== HMG domain-containing protein 4 (HMGXB4), Homo sapiens ==

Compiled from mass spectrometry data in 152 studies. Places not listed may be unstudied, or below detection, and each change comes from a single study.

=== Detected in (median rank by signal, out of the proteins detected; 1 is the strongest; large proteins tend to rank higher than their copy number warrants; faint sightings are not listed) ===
- soleus muscle	#760 of 5800 (1 study)
- HEK293T cells (Homo sapiens with Severe acute respiratory syndrome coronavirus 2)	#1500 of 5200 (1 study)
- RC-K8 cells	#2500 of 7800 (1 study)
- T-ALL cells	#3100 of 7500 (1 study)
- Flp-In T-REx 293 cells	#3300 of 8300 (1 study)
- cancer cell lines	#3200 of 7300 (1 study)
- A549 cells (Homo sapiens with Influenza A virus)	#3800 of 8600 (1 study)
- LP-1 cells	#3700 of 8100 (1 study)
- COR-L24 cells	#3900 of 8500 (1 study)
- TT cells	#3900 of 8100 (1 study)
- PANC-1 cells	#4000 of 8200 (2 studies, 3100 to 5000)
- OPM-2 cells	#4000 of 8100 (1 study)
- SU.86.86 cells	#4100 of 7900 (1 study)
- SW480 cells	#4200 of 8500 (1 study)
- NCI-H660 cells	#4500 of 9500 (1 study)
- KCNR cells	#4300 of 8700 (1 study)
- TIG-3 cells	#3800 of 6700 (1 study)
- MAST109 cells	#4300 of 8700 (1 study)
- HEK293 cells	#4000 of 7400 (14 studies, middle half 3700 to 4800)
- skin organoid epidermis	#4000 of 7100 (1 study)
- neural progenitor cells	#3900 of 6700 (2 studies, 3600 to 4200)
- KBM-7 cells	#4200 of 7500 (1 study)
- iPSC-derived cardiac cells	#4000 of 6800 (1 study)
- iPSC-derived neuronal cells	#4200 of 7600 (1 study)
- RKO cells	#3600 of 5200 (1 study)
- pancreatic cancer cells	#3900 of 6300 (1 study)
- SH-SY5Y cells	#4800 of 9400 (5 studies, 4200 to 5800)
- HAP1 cells	#4500 of 8300 (2 studies, 3800 to 5200)
- Mast97 cells	#4700 of 8700 (1 study)
- IMR-90 cells	#4400 of 7500 (1 study)
- OV231 cells	#4300 of 7200 (1 study)
- cerebral organoids	#4500 of 7800 (1 study)
- MDA-MB-231 cells	#4900 of 9300 (5 studies, 2900 to 6500)
- neurons	#3900 of 5800 (1 study)
- embryonic stem cells	#4600 of 8100 (4 studies, 4000 to 5000)
- JJN-3 cells	#4700 of 8400 (1 study)
- foreskin fibroblasts	#4900 of 9000 (1 study)
- NCI-H929 cells	#4700 of 8500 (1 study)
- HEK293T cells	#4500 of 7600 (11 studies, middle half 3700 to 4800)
- MDA-MB-468 cells	#5400 of 11000 (1 study)
- embryoid bodies	#4400 of 7200 (1 study)
- double-positive cells	#3900 of 5800 (1 study)
- U937 cells	#4400 of 7300 (1 study)
- AML cells	#4000 of 6000 (1 study)
- SEM cells	#4700 of 8100 (1 study)
- OVCAR-3 cells	#4500 of 7300 (1 study)
- MM.1S cells	#4600 of 7600 (2 studies, 4100 to 5100)
- CD4+ T cells	#4600 of 7700 (1 study)
- fibroblasts	#4700 of 7600 (1 study)
- KYSE-270 cells	#4900 of 8300 (1 study)
- induced pluripotent stem cells	#4600 of 7200 (5 studies, 2300 to 5200)
- A549-ACE2 cells (Homo sapiens with Severe acute respiratory syndrome coronavirus 2)	#4300 of 6300 (1 study)
- NB1 cells	#5000 of 8300 (2 studies, 3500 to 6500)
- iPSC-derived neural cells	#5000 of 8300 (1 study)
- SNU-C5 cells (Homo sapiens with Escherichia coli)	#5400 of 9100 (1 study)
- mobilized peripheral blood CD34+ cells	#5100 of 8300 (1 study)
- N/TERT-1 keratinocytes	#4700 of 6900 (1 study)
- GSC456 glioblastoma stem cells	#4800 of 7000 (1 study)
- LS180 cells	#5900 of 11000 (1 study)
- iPSC-derived macrophages	#5500 of 9100 (1 study)
- OV81.2 cells	#4800 of 7200 (1 study)
- Ishikawa cells	#4700 of 6800 (1 study)
- HMC3 cells	#5200 of 8100 (2 studies, 4900 to 5400)
- iPS cells	#4900 of 7100 (2 studies, 3000 to 6800)
- MCF7 cells	#5400 of 8700 (2 studies, 5300 to 5500)
- iPSC-derived retinal pigment epithelium	#5000 of 7600 (1 study)
- SW620 cells	#5200 of 7900 (1 study)
- SNU-C5 cells	#5200 of 8000 (1 study)
- lymphoma cell lines	#5600 of 9100 (1 study)
- MEL202 R625G-DEG cells	#5200 of 7900 (1 study)
- iPSC-derived cardiomyocytes	#6200 of 11000 (1 study)
- LPS141 cells	#5400 of 8200 (1 study)
- HMy2.C1R cells	#5200 of 7700 (1 study)
- DLD-1 cells	#5700 of 9300 (2 studies, 5000 to 6500)
- HCT116 cells	#6200 of 11000 (1 study)
- U2OS cells	#5100 of 7400 (1 study)
- A2780 cells	#5200 of 7600 (2 studies, 5100 to 5300)
- A549 cells	#5400 of 8000 (5 studies, 3200 to 6200)
- HepG2 cells	#5300 of 7800 (3 studies, 2200 to 5400)
- leukemic stem/progenitor cells	#5400 of 7800 (1 study)
- PC-3 cells	#5800 of 9000 (1 study)
- T-REx-293 cells	#5800 of 8900 (1 study)
- 1321N1 cells	#6400 of 11000 (1 study)
- Huh7 cells	#5900 of 9000 (4 studies, 4500 to 6900)
- PSN1 cells	#5900 of 8900 (1 study)
- head and neck squamous cell carcinoma tumor	#6000 of 9200 (1 study)
- ARPE-19 cells	#5800 of 8300 (1 study)
- lentoid bodies	#6000 of 8700 (1 study)
- LNCaP cells	#6200 of 8800 (1 study)
- SK-MEL-28 cells	#6900 of 11000 (1 study)

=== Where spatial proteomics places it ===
- nucleus	NCI-H1568 cells, NCI-H2009 cells, NCI-H727 cells, HEK293 cells, iNeurons

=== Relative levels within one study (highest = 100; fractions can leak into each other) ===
- bone cancer cell lines 100, upper aerodigestive tract cancer cell lines 74, soft tissue cancer cell lines 69, autonomic ganglia cancer cell lines 66, down to thyroid cancer cells 26
- COR-L24 cells 100, TT cells 96, SU.86.86 cells 82, KYSE-270 cells 38
- fractions of neural stem cells: nucleus 100, whole 12, cytosol 11

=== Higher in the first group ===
- HIV-1 and SARS-CoV-2 co-infection vs mock — primary human brain astrocytes cultured from healthy cortical tissue — 1.4x (n=3)
- Torin plus CK2 inhibitor vs Torin alone — cultured human cells (FamC set) — 1.4x (n=4)
- doxycycline-induced SPG7 E409Q vs uninduced (DMSO) — human HEK cells with inducible His-tagged SPG7 — 1.5x (n=5)
- cPDS vs untreated — human HEK293T cells — 2.5x (n=5)
- iPSC 201B7 vs parental dermal fibroblasts — human induced pluripotent stem cells 201B7 vs human dermal fibroblasts HDF1388 in culture — 2.9x (n=3)
- differentiated vs undifferentiated, wild type — human SH-SY5Y neuroblastoma cells — 1.6x (n=3)
- DOT1L inhibitor plus EZH2 inhibitor vs DMSO — human SU-DHL-6 diffuse large B cell lymphoma cells — 3.3x (n=4)
- temozolomide for 6 days vs untreated — human U251 glioblastoma cells under continuous temozolomide treatment — 1.7x (n=5)

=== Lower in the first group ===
- bleomycin (60 ug/mL, 72 h) vs DMSO control — human A549 lung adenocarcinoma cells — 1.6x (n=5)
- SARS-CoV-2 infection (24 h) vs mock — human Calu-3 cells — 1.4x (n=3)
- cortical organoids (IDMA medium) vs undifferentiated iPSCs — 10-week cortical organoids differentiated from human induced pluripotent stem cells vs human induced pluripotent stem cells (UCLiOO017-A-1 line) — quantified only in iPSC (n=3)
- gefitinib-resistant HCC827/GR vs parental HCC827 — human HCC827 lung adenocarcinoma cells — quantified only in HCC827 parental (n=3)
- MG132 vs DMSO in cysteine-free medium — human HEK293T cells — 1.5x (n=4)
- Inflachromene (5 days) vs untreated — proliferative early-passage human IMR90 lung fibroblasts — 2.8x (n=3)
- day 7 of neuronal induction vs undifferentiated iPSCs — human iPSC-derived cells carrying doxycycline-inducible NGN2, cultured feeder-free — 2.2x (n=3)
- day 14 of neuronal induction vs undifferentiated iPSCs — human iPSC-derived cells carrying doxycycline-inducible NGN2, cultured feeder-free — 3x (n=3)
- wheldone (1 µM, 24 h) vs DMSO — human OV231 ovarian cancer cells — 1.6x (n=3)
- RMC-7977 (168 h) vs DMSO — human PANC-1 pancreatic cancer cells — 1.5x (n=3)
- day 18 vs day 0 of neuronal induction, 2D culture — human ReNcell neural stem cells differentiated into neurons — 1.5x (n=2)
- day 8 vs day 0 of neuronal induction, 3D culture — human ReNcell neural stem cells differentiated into neurons — 1.3x (n=2)
- day 18 vs day 0 of neuronal induction, 3D culture — human ReNcell neural stem cells differentiated into neurons — 1.8x (n=2)
- TBXT-inhibiting DARPin D4 vs control DARPin E3_5, both with non-targeting sgRNA — human UM-Chor1 chordoma cells expressing Cas9 — 2x (n=3)
- aging vs control — human WI-38 fibroblast cells — 2.3x

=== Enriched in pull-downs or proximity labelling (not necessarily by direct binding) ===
- modified AMANZI A RNA pull-down vs sense control RNA pull-down — RNA pull-downs from nuclear extract of human cultured cells — quantified only in AMANZI A modified (n=3)
- unmodified AMANZI A RNA pull-down vs sense control RNA pull-down — RNA pull-downs from nuclear extract of human cultured cells — quantified only in AMANZI A unmodified (n=3)
- anti-IGF2BP3 pull-down vs control IgG, DMSO vehicle — anti-IGF2BP3 or control IgG immunoprecipitates from human HCT116 cells — quantified only in IGF2BP3 DMSO (n=3)
- anti-IGF2BP3 pull-down vs control IgG, tunicamycin — anti-IGF2BP3 or control IgG immunoprecipitates from human HCT116 cells — quantified only in IGF2BP3 tunicamycin (n=3)
- anti-IGF2BP3 pull-down with RNase wash vs control IgG, DMSO vehicle — anti-IGF2BP3 or control IgG immunoprecipitates from human HCT116 cells — quantified only in IGF2BP3 DMSO RNase (n=3)
- full-length RNPS1-TurboID vs NLS-TurboID control — streptavidin pull-downs of biotinylated proteins from human HEK293 Flp-In T-REx cells expressing FLAG-TurboID constructs — quantified only in RNPS1 full-length (n=4)
- full-length RNPS1-UltraID vs NLS-UltraID control — streptavidin pull-downs of biotinylated proteins from human HEK293 Flp-In T-REx cells expressing Myc-UltraID constructs — quantified only in RNPS1 full-length (n=4)
- KAT6A WH1 KQ-AA mutant pull-down vs GFP alone — anti-FLAG pull-downs from human HEK293 cells stably expressing FLAG-HA-tagged proteins — quantified only in KAT6A WH1 mutant (n=3)
- EPOP L40A pull-down vs GFP alone — anti-FLAG pull-downs from human HEK293 cells stably expressing FLAG-HA-EPOP vs anti-FLAG pull-downs from human HEK293 cells stably expressing FLAG-HA-GFP — 2.3x (n=4)
- tLT330-BirA*Flag pull-down vs BirA*Flag alone — streptavidin pull-downs from human HEK293 cells — 6.1x (n=3)
- MAFG miniTurbo pull-down (DMSO) vs NLS-miniTurbo control — streptavidin pull-downs of biotinylated proteins from human HEK293T cells expressing miniTurbo fusions — quantified only in MAFG DMSO (n=2)
- IRF9-TurboID vs TurboID-GFP, both with IFN-α2 for 20 min — streptavidin pull-downs of biotinylated proteins from human MRC-5/hTERT lung fibroblasts expressing TurboID fusions — quantified only in IRF9 20 min (n=3)
- IRF9-TurboID vs TurboID-GFP, both with IFN-α2 for 120 min — streptavidin pull-downs of biotinylated proteins from human MRC-5/hTERT lung fibroblasts expressing TurboID fusions — quantified only in IRF9 120 min (n=3)
- TurboID-RPA2 with blue light vs TurboID-mCherry-Cry2 with blue light — streptavidin pull-downs of biotinylated proteins from human U-2 OS cells expressing TurboID-RPA2-mCherry-Cry2 vs streptavidin pull-downs of biotinylated proteins from human U-2 OS cells expressing TurboID-mCherry-Cry2 — quantified only in RPA2 light (n=6, technical repeats)

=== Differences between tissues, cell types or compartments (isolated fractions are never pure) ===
- nucleus vs cytosol, resting cells — Homo sapiens CD4+ T cells — 8.8x higher (n=3)
- foreskin fibroblasts vs HS980 embryonic stem cells — Homo sapiens — 1.3x lower (n=3)
- nucleus vs whole cell input — human neural stem cells — 6.8x higher (n=4)
- nucleus vs cytosol — human neural stem cells — 9.4x higher (n=4)

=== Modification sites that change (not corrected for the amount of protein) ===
- S101 phosphorylation (Q9UGU5): 10% serum (10 min) vs untreated — human ML-1 cells — 89x lower (n=4)
- S102 phosphorylation (Q9UGU5): 10% serum (10 min) vs untreated — human HaCaT cells — 2x higher (n=4)
- S102 phosphorylation (Q9UGU5): 8 days vs 0 min of differentiation — human pluripotent stem cells differentiating into cerebral organoids — 1.6x higher (n=4)
- S118 phosphorylation (Q9UGU5): 30 min anti-IgM stimulation vs unstimulated, both with DMSO solvent — human BL-2 Burkitt lymphoma cells — 1.5x lower (n=2)
- S197 phosphorylation (Q9UGU5): bFGF (50 ng/ml, 5 min) vs PBS, both with DMSO pretreatment — human D425 medulloblastoma cells — 1.6x higher (n=3)
- S197 phosphorylation (Q9UGU5): bFGF (50 ng/ml, 5 min) vs PBS, both with Prostetin pretreatment — human D425 medulloblastoma cells — 1.7x higher (n=3)
- S197 phosphorylation (Q9UGU5): vvDD-IL2 vaccinia virus infection vs mock — human PANC-1 pancreatic carcinoma cells — 2.8x higher (n=4)
- S204 phosphorylation (Q9UGU5): vvDD-IL2 vaccinia virus infection vs mock — human PANC-1 pancreatic carcinoma cells — 1.6x higher (n=4)
- S480 phosphorylation (Q9UGU5): 30 min anti-IgM stimulation vs unstimulated, both with DMSO solvent — human BL-2 Burkitt lymphoma cells — 3.1x higher (n=2)
- S480 phosphorylation (Q9UGU5): copanlisib (24 h) vs vehicle control (24 h) — human pancreatic ductal adenocarcinoma cells — 2.3x higher (n=3)
- S480 phosphorylation (Q9UGU5): copanlisib plus subasumstat (24 h) vs vehicle control (24 h) — human pancreatic ductal adenocarcinoma cells — 1.7x higher (n=3)
- S481 phosphorylation (Q9UGU5): copanlisib (24 h) vs vehicle control (24 h) — human pancreatic ductal adenocarcinoma cells — 2.6x higher (n=3)
- S497 phosphorylation (Q9UGU5): 10% serum (10 min) vs untreated — human cardiac myocytes (HCM) in culture — 4.8x higher (n=4)
- S497 phosphorylation (Q9UGU5): orthochromatic stage vs polychromatophilic stage — FACS-sorted erythroid cells from in vitro differentiation of human CD34+ hematopoietic stem and progenitor cells — 4.8x lower (n=4)
- S497 phosphorylation (Q9UGU5): MRTX1257 (24 h) vs DMSO — human NCI-H358 lung cancer cells — 1.8x lower (n=4)
- S497 phosphorylation (Q9UGU5): MRTX1257 (24 h) vs DMSO — human MIA PaCa-2 pancreatic cancer cells — 2x lower (n=4)
- S497 phosphorylation (Q9UGU5): 10% serum (10 min) vs untreated — human ML-1 cells — 1.5x higher (n=4)
- S497 phosphorylation (Q9UGU5): cisplatin for 24 h vs untreated, V5 control cells — human OVCAR5 ovarian cancer cells — 1.7x lower (n=4)
- S497 phosphorylation (Q9UGU5): cisplatin for 24 h vs untreated, V5-CT45 cells — human OVCAR5 ovarian cancer cells — 1.9x lower (n=4)
- S497 phosphorylation (Q9UGU5): okadaic acid vs untreated — human retinal pigment epithelial cells — 1.4x lower (n=3)
- S497 phosphorylation (Q9UGU5): SCF (8 min) vs untreated — human skin-derived mast cells cultured from skin — 3.9x higher (n=3)
- S497 phosphorylation (Q9UGU5): SCF (30 min) vs untreated — human skin-derived mast cells cultured from skin — 6x higher (n=3)
- S497 phosphorylation (Q9UGU5): SCF (8 min) vs untreated — human skin-derived mast cells cultured from foreskin tissue — 3.9x higher (n=3)
- S497 phosphorylation (Q9UGU5): SCF (30 min) vs untreated — human skin-derived mast cells cultured from foreskin tissue — 6x higher (n=3)
- S497 phosphorylation (Q9UGU5): MRTX1257 (24 h) vs DMSO — human SW837 colorectal cancer cells — 1.4x lower (n=4)
- S497 phosphorylation (Q9UGU5): 10 µM ALGERNON (72 h) vs untreated — human U251 glioblastoma cells — 1.7x higher (n=4)
- T117 phosphorylation (Q9UGU5): DYRK1A(WT)-SFB overexpression vs parental — human RPE-1 retinal pigment epithelial cells — 2.5x lower (n=4)
- T117 phosphorylation (Q9UGU5): kinase-dead DYRK1A(K188R)-SFB vs wild-type DYRK1A-SFB overexpression — human RPE-1 retinal pigment epithelial cells — 3x higher (n=4)
- Y65 and/or T69 and/or T71 phosphorylation (Q9UGU5): LB-100 (4 µM, 12 h) vs untreated — human SW-480 colorectal adenocarcinoma cells — 2.8x higher (n=4)